== Stress-inducible membrane pore protein (LOC100286246), Zea mays [A0A1D6MRR5] ==

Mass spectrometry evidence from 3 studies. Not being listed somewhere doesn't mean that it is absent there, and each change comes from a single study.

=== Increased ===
  mature zygotic embryos of maize Tuxpeño VS-535 vs immature zygotic embryos of maize Tuxpeño VS-535 | mature embryo vs immature embryo | quantified only in Mature embryo (n=3)
  leaves of popcorn maize seedlings of the osmotic-tolerant inbred line 1824-2 | PEG osmotic stress vs control in tolerant line | 3.5x (n=3)
  leaves of popcorn maize seedlings of the osmotic-sensitive inbred line 1877-3 | PEG osmotic stress vs control in sensitive line | 11x (n=3)
  roots of greenhouse-grown maize plants inoculated with Andropogon virginicus soil rhizobiota | drought (40% field capacity) vs ambient moisture (80% field capacity), both with autoclaved inoculum | 7.3x (n=3)

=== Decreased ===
  roots of greenhouse-grown maize plants inoculated with Andropogon virginicus soil rhizobiota | live vs autoclaved Andropogon inoculum, both under ambient moisture | quantified only in ambient, sterilized (n=3)